Rattus norvegicus Pcyt1b Choline-phosphate cytidylyltransferase B [Q9QZC4]

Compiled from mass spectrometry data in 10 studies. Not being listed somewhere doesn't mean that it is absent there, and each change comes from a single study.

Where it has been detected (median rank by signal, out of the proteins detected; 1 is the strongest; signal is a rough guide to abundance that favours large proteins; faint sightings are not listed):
* spinal cord: rank 2400 of 5500 (4 studies, 1900 to 4500)
* hippocampus: rank 3600 of 8500 (2 studies, 2900 to 4300)
* R28 cells: rank 2900 of 4200 (1 study)
* frontal cortex: rank 4200 of 6700 (1 study)

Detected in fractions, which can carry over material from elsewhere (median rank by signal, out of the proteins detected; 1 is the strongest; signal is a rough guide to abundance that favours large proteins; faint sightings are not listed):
* brain, synaptic vesicles: rank 580 of 3200 (1 study)

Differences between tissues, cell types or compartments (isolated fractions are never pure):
* synaptic vesicle fraction vs synaptosome fraction, in Rattus norvegicus brain: quantified only in Synaptic vesicles (n=3)